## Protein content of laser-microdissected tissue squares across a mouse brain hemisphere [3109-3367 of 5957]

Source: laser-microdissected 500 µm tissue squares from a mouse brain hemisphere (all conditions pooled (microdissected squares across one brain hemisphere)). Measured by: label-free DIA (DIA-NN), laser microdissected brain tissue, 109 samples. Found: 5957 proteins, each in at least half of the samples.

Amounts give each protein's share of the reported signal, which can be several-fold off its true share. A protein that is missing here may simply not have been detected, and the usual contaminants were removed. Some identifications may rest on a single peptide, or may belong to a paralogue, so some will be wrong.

Rpa3 [Q9CQ71]: 38 ppm, found in 89 of 109; Lsm3 [P62311]: 38 ppm, found in 90 of 109; Tapt1 [Q4VBD2]: 38 ppm, found in 102 of 109; Rit2 [P70425]: 38 ppm, found in 101 of 109; Sirt5 [Q8K2C6]: 38 ppm, found in 94 of 109; Npc1 [O35604]: 38 ppm, found in 97 of 109; Tbk1 [Q9WUN2]: 38 ppm, found in 108 of 109; Cnst [Q8CBC4]: 38 ppm, found in 108 of 109; Maged1 [Q9QYH6]: 38 ppm, found in 101 of 109; Arhgef12 [Q8R4H2]: 38 ppm, found in 96 of 109; Snx5 [Q9D8U8]: 38 ppm, found in 105 of 109; Ctnnbl1 [Q9CWL8]: 38 ppm, found in 108 of 109; Plcb3 [P51432]: 38 ppm; Carmil1 [Q6EDY6]: 38 ppm; Tbce [Q8CIV8]: 38 ppm; Tpm2 [P58774]: 38 ppm, found in 71 of 109; Slc25a19 [Q9DAM5]: 38 ppm, found in 108 of 109; Fbxo42 [Q6PDJ6]: 38 ppm, found in 102 of 109; Cacnb1 [Q8R3Z5]: 38 ppm, found in 86 of 109; Actl6b [Q99MR0]: 38 ppm, found in 102 of 109; Sh3gl1 [Q62419]: 38 ppm, found in 88 of 109; Rps12 [P63323]: 38 ppm, found in 79 of 109.
Tmem14c [Q9CQN6]: 38 ppm; Golph3 [Q9CRA5]: 38 ppm, found in 107 of 109; Lsm14b [Q8CGC4]: 38 ppm, found in 96 of 109; Dmwd [Q08274]: 38 ppm, found in 97 of 109; Pfdn4 [E9Q6U4]: 38 ppm, found in 88 of 109; Mtmr12 [Q80TA6]: 38 ppm, found in 108 of 109; Slc9a6 [A1L3P4]: 38 ppm, found in 94 of 109; Mrpl16 [Q99N93]: 38 ppm, found in 94 of 109; Rbfox1 [Q9JJ43]: 38 ppm, found in 88 of 109; Polr2b [Q8CFI7]: 38 ppm; Ctps2 [P70303]: 38 ppm, found in 101 of 109; Taco1 [Q8K0Z7]: 38 ppm, found in 105 of 109; Ppm1f [Q8CGA0]: 38 ppm, found in 98 of 109; Cpt1c [Q8BGD5]: 38 ppm; Slc30a1 [Q60738]: 38 ppm, found in 105 of 109; Nrbp1 [Q99J45]: 38 ppm; Hm13 [Q9D8V0]: 38 ppm, found in 82 of 109; Panx2 [Q6IMP4]: 38 ppm, found in 108 of 109; Olfm3 [P63056]: 38 ppm; Rapgef1 [A0A5F8MPI9]: 37 ppm, found in 108 of 109; Iqgap2 [Q3UQ44]: 37 ppm, found in 94 of 109; Atp5mj [P56379]: 37 ppm, found in 74 of 109.
Hars2 [Q99KK9]: 37 ppm, found in 107 of 109; Dhcr7 [O88455]: 37 ppm, found in 96 of 109; Ankh [Q9JHZ2]: 37 ppm, found in 108 of 109; Chkb [O55229]: 37 ppm, found in 86 of 109; Ahnak2 [A0A7N9VR94]: 37 ppm, found in 81 of 109; Snx17 [Q8BVL3]: 37 ppm; Zdhhc17 [Q80TN5]: 37 ppm, found in 104 of 109; Wdr91 [Q7TMQ7]: 37 ppm, found in 108 of 109; Mapk10 [Q61831]: 37 ppm, found in 93 of 109; Acads [Q07417]: 37 ppm, found in 84 of 109; Bud31 [Q6PGH1]: 37 ppm, found in 103 of 109; Abracl [Q4KML4]: 37 ppm, found in 73 of 109; Ubxn1 [Q922Y1]: 37 ppm, found in 107 of 109; Mbd3 [Q9Z2D8]: 37 ppm, found in 93 of 109; Rundc3a [O08576]: 37 ppm, found in 91 of 109; Sh2d5 [Q8JZW5]: 37 ppm, found in 64 of 109; Dennd4b [Q3U1Y4]: 37 ppm, found in 107 of 109; Vps18 [Q8R307]: 37 ppm, found in 107 of 109; Tmem11 [Q8BK08]: 37 ppm, found in 69 of 109; Ostf1 [Q62422]: 37 ppm; Ankmy2 [Q3TPE9]: 37 ppm; Adgrb3 [Q80ZF8]: 37 ppm, found in 108 of 109.
Cast [P51125]: 37 ppm, found in 98 of 109; Mrpl15 [Q9CPR5]: 37 ppm, found in 94 of 109; Kcna4 [Q61423]: 37 ppm, found in 98 of 109; Mrpl21 [Q9D1N9]: 37 ppm, found in 105 of 109; Sqor [Q9R112]: 37 ppm, found in 106 of 109; Pgam5 [Q8BX10]: 37 ppm, found in 82 of 109; Hsd11b1 [P50172]: 37 ppm, found in 97 of 109; Hspa14 [Q99M31]: 37 ppm, found in 94 of 109; Plxnb2 [B2RXS4]: 37 ppm; Ptp4a1 [Q63739]: 37 ppm; Smarcal1 [Q8BJL0]: 37 ppm, found in 103 of 109; Trappc5 [Q9CQA1]: 37 ppm, found in 101 of 109; Sos1 [Q62245]: 37 ppm, found in 93 of 109; Agpat5 [Q9D1E8]: 37 ppm, found in 93 of 109; Chn1 [Q91V57]: 37 ppm, found in 108 of 109; Acadsb [Q9DBL1]: 37 ppm, found in 89 of 109; Apba1 [B2RUJ5]: 37 ppm, found in 102 of 109; Rcan2 [Q9JHG2]: 37 ppm, found in 77 of 109; Prkag2 [Q91WG5]: 37 ppm, found in 103 of 109; Wnk2 [Q3UH66]: 37 ppm, found in 95 of 109; Mark4 [Q8CIP4]: 37 ppm, found in 102 of 109; Cntnap4 [Q99P47]: 37 ppm, found in 99 of 109.
Atl2 [Q6PA06]: 37 ppm; Nsun2 [Q1HFZ0]: 37 ppm; Fundc1 [Q9DB70]: 36 ppm, found in 106 of 109; Synpr [Q8BGN8]: 36 ppm, found in 73 of 109; Plin3 [Q9DBG5]: 36 ppm; Fcsk [Q7TMC8]: 36 ppm, found in 106 of 109; Rpl35a [O55142]: 36 ppm, found in 68 of 109; Miga2 [Q8BK03]: 36 ppm, found in 108 of 109; Fam3c [Q91VU0]: 36 ppm, found in 103 of 109; Gabrb3 [P63080]: 36 ppm, found in 85 of 109; Bckdk [O55028]: 36 ppm, found in 108 of 109; Magee1 [Q6PCZ4]: 36 ppm, found in 102 of 109; Gfpt1 [P47856]: 36 ppm, found in 107 of 109; Utrn [E9Q6R7]: 36 ppm; Habp4 [Q9JKS5]: 36 ppm, found in 102 of 109; Limch1 [Q3UH68]: 36 ppm, found in 93 of 109; Ddx3y [Q62095]: 36 ppm, found in 106 of 109; Sez6l [Q6P1D5]: 36 ppm, found in 85 of 109; Wnk1 [P83741]: 36 ppm, found in 87 of 109; Nop58 [Q6DFW4]: 36 ppm; Mrps9 [Q9D7N3]: 36 ppm, found in 105 of 109; Itch [Q8C863]: 36 ppm.
Pfdn1 [Q9CWM4]: 36 ppm, found in 81 of 109; Bzw2 [Q91VK1]: 36 ppm; Pde12 [Q3TIU4]: 36 ppm, found in 104 of 109; Snx32 [Q80ZJ7]: 36 ppm, found in 108 of 109; Zfyve1 [Q810J8]: 36 ppm; Plxnd1 [Q3UH93]: 36 ppm, found in 93 of 109; Asap2 [Q7SIG6]: 36 ppm; Atg2a [Q6P4T0]: 36 ppm; Fads2 [Q9Z0R9]: 36 ppm, found in 88 of 109; Igbp1 [Q61249]: 36 ppm, found in 106 of 109; Serpinb9 [O08797]: 36 ppm; Il1rap [Q61730]: 36 ppm, found in 93 of 109; B630019K06Rik [Q7TNS5]: 36 ppm, found in 86 of 109; Dglucy [Q8BH86]: 36 ppm; Tmx1 [Q8VBT0]: 36 ppm, found in 76 of 109; Galnt2 [Q6PB93]: 36 ppm, found in 108 of 109; Map2k7 [Q8CE90]: 36 ppm, found in 100 of 109; Pam16 [Q9CQV1]: 36 ppm, found in 100 of 109; Triap1 [Q9D8Z2]: 36 ppm, found in 71 of 109; Iqgap1 [Q9JKF1]: 36 ppm, found in 107 of 109; Sema7a [Q9QUR8]: 36 ppm, found in 104 of 109; Elp4 [Q9ER73]: 36 ppm, found in 91 of 109.
Ppp2ca [P63330]: 36 ppm, found in 59 of 109; Scrib [Q80U72]: 36 ppm, found in 105 of 109; Tagln [P37804]: 36 ppm, found in 90 of 109; Cyth1 [Q9QX11]: 36 ppm, found in 100 of 109; Trappc2 [Q9CQP2]: 36 ppm, found in 108 of 109; Ythdc2 [B2RR83]: 35 ppm, found in 104 of 109; Abhd17c [Q8VCV1]: 35 ppm, found in 105 of 109; Strbp [Q91WM1]: 35 ppm, found in 91 of 109; Coq6 [Q8R1S0]: 35 ppm, found in 104 of 109; Smurf1 [Q9CUN6]: 35 ppm, found in 59 of 109; Ddx19a [Q61655]: 35 ppm, found in 106 of 109; Gramd1b [Q80TI0]: 35 ppm; Kcnc2 [Q14B80]: 35 ppm, found in 94 of 109; Mdga2 [P60755]: 35 ppm, found in 98 of 109; Arap1 [Q4LDD4]: 35 ppm, found in 103 of 109; Tex2 [Q6ZPJ0]: 35 ppm, found in 108 of 109; Mfsd6 [Q8CBH5]: 35 ppm, found in 102 of 109; Dek [Q7TNV0]: 35 ppm, found in 68 of 109; Mb21d2 [Q8C525]: 35 ppm, found in 107 of 109; Vps4b [P46467]: 35 ppm, found in 108 of 109; Crip2 [Q9DCT8]: 35 ppm, found in 73 of 109; Elp6 [Q8BK75]: 35 ppm, found in 94 of 109.
Grsf1 [Q8C5Q4]: 35 ppm, found in 102 of 109; Atxn2l [Q7TQH0]: 35 ppm, found in 98 of 109; Tceal5 [Q8CCT4]: 35 ppm, found in 74 of 109; Ehd2 [Q8BH64]: 35 ppm, found in 107 of 109; Celsr2 [Q9R0M0]: 35 ppm, found in 94 of 109; Eif3m [Q99JX4]: 35 ppm; Emd [O08579]: 35 ppm, found in 80 of 109; Prkab2 [Q6PAM0]: 35 ppm, found in 101 of 109; Mrpl24 [Q9CQ06]: 35 ppm, found in 101 of 109; C2cd4c [Q5HZI2]: 35 ppm, found in 92 of 109; Itih3 [Q61704]: 35 ppm, found in 101 of 109; Ncbp1 [Q3UYV9]: 35 ppm; S100a13 [P97352]: 35 ppm, found in 80 of 109; Mcf2l [Q64096]: 35 ppm, found in 106 of 109; Mvp [Q9EQK5]: 35 ppm; Anapc1 [P53995]: 35 ppm; Eif2b3 [B1AUN2]: 35 ppm; Stx18 [Q8VDS8]: 35 ppm; Prkcz [Q02956]: 35 ppm, found in 94 of 109; Ufl1 [Q8CCJ3]: 35 ppm, found in 108 of 109; Ttbk1 [Q6PCN3]: 35 ppm, found in 100 of 109; Sephs1 [Q8BH69]: 35 ppm, found in 95 of 109.
Alpl [P09242]: 35 ppm, found in 107 of 109; Gnb2 [P62880]: 35 ppm, found in 55 of 109; Maged2 [Q9ER67]: 35 ppm, found in 94 of 109; Tsc2 [Q61037]: 35 ppm; Memo1 [Q91VH6]: 35 ppm, found in 108 of 109; Lama4 [P97927]: 35 ppm, found in 101 of 109; Haghl [Q9DB32]: 35 ppm, found in 108 of 109; Efr3a [Q8BG67]: 35 ppm; Blvrb [Q923D2]: 35 ppm; Chat [Q03059]: 35 ppm, found in 105 of 109; Diaph2 [O70566]: 35 ppm, found in 103 of 109; Gna12 [P27600]: 35 ppm, found in 97 of 109; Als2 [Q920R0]: 35 ppm, found in 108 of 109; Mrpl9 [Q99N94]: 35 ppm, found in 108 of 109; Kcnip4 [Q6PHZ8]: 35 ppm, found in 98 of 109; Tbc1d22a [Q8R5A6]: 35 ppm, found in 108 of 109; Ciapin1 [Q8WTY4]: 34 ppm, found in 100 of 109; Fbxl20 [Q9CZV8]: 34 ppm, found in 102 of 109; Dgkh [D3YXJ0]: 34 ppm; Iglon5 [Q8HW98]: 34 ppm, found in 100 of 109; Rcn1 [Q05186]: 34 ppm, found in 92 of 109; Ptbp2 [Q91Z31]: 34 ppm, found in 108 of 109.
Prpf31 [Q8CCF0]: 34 ppm, found in 86 of 109; Zmpste24 [Q80W54]: 34 ppm, found in 107 of 109; Acox3 [Q9EPL9]: 34 ppm, found in 103 of 109; Exoc1 [Q8R3S6]: 34 ppm, found in 106 of 109; Emc2 [Q9CRD2]: 34 ppm; Mien1 [Q9CQ86]: 34 ppm, found in 64 of 109; Gstm7 [Q80W21]: 34 ppm, found in 98 of 109; Ppat [Q8CIH9]: 34 ppm, found in 83 of 109; Mrpl55 [Q9CZ83]: 34 ppm, found in 108 of 109; Bltp3b [A2RSJ4]: 34 ppm; Ensa [P60840]: 34 ppm, found in 76 of 109; Mrpl14 [Q9D1I6]: 34 ppm, found in 88 of 109; Nudt5 [Q9JKX6]: 34 ppm, found in 93 of 109; Ptpn3 [A2ALK8]: 34 ppm, found in 92 of 109; Tspan9 [Q8BJU2]: 34 ppm, found in 85 of 109; Irgm1 [Q60766]: 34 ppm, found in 92 of 109; S100a16 [Q9D708]: 34 ppm, found in 93 of 109; Usp31 [E9Q6Y8]: 34 ppm, found in 102 of 109; Map3k10 [Q66L42]: 34 ppm, found in 105 of 109; Spg7 [Q3ULF4]: 34 ppm, found in 80 of 109; Myg1 [Q9JK81]: 34 ppm, found in 107 of 109; Adgrb2 [Q8CGM1]: 34 ppm, found in 94 of 109.
Snx14 [Q8BHY8]: 34 ppm; Tha1 [Q6XPS7]: 34 ppm, found in 107 of 109; Apod [P51910]: 34 ppm, found in 68 of 109; Ppp4c [P97470]: 34 ppm, found in 105 of 109; Cbarp [Q66L44]: 34 ppm, found in 68 of 109; Mrps30 [Q9D0G0]: 34 ppm, found in 107 of 109; Rin1 [A0A2C9F2A2]: 34 ppm, found in 94 of 109; Slc22a4 [Q9Z306]: 34 ppm, found in 108 of 109; Jup [Q02257]: 34 ppm, found in 102 of 109; Palmd [Q9JHU2]: 34 ppm, found in 99 of 109; Nup58 [Q8R332]: 34 ppm, found in 108 of 109; Ehbp1 [Q69ZW3]: 34 ppm; Fto [Q8BGW1]: 34 ppm, found in 108 of 109; Slc7a8 [Q9QXW9]: 34 ppm, found in 100 of 109; Clvs2 [Q8BG92]: 34 ppm, found in 108 of 109; Snapin [Q9Z266]: 34 ppm; Anapc2 [Q8BZQ7]: 34 ppm, found in 106 of 109; Tecpr2 [Q3UH45]: 34 ppm, found in 97 of 109; Nutf2 [P61971]: 34 ppm, found in 69 of 109; Bola2 [Q8BGS2]: 34 ppm, found in 62 of 109; Umps [P13439]: 34 ppm; Tmem94 [Q7TSH8]: 34 ppm, found in 105 of 109.
Lingo2 [Q3URE9]: 34 ppm, found in 104 of 109; Prp4k [Q61136]: 34 ppm, found in 102 of 109; Dkc1 [Q9ESX5]: 34 ppm, found in 107 of 109; Copz1 [P61924]: 34 ppm, found in 101 of 109; Pdap1 [Q3UHX2]: 33 ppm, found in 69 of 109; Serpine2 [Q07235]: 33 ppm, found in 108 of 109; Zpr1 [Q62384]: 33 ppm, found in 91 of 109; Ntng2 [Q8R4F1]: 33 ppm, found in 94 of 109; Scoc [Q78YZ6]: 33 ppm, found in 107 of 109; Mia2 [Q91ZV0]: 33 ppm; Lars2 [Q8VDC0]: 33 ppm, found in 108 of 109; Coq8b [Q566J8]: 33 ppm; Cfap20dc [Q6P2K3]: 33 ppm, found in 78 of 109; Prrc2b [Q7TPM1]: 33 ppm, found in 92 of 109; Pbdc1 [Q9D0B6]: 33 ppm, found in 100 of 109; Dis3l2 [Q8CI75]: 33 ppm, found in 94 of 109; Castor2 [Q8CAB8]: 33 ppm, found in 93 of 109.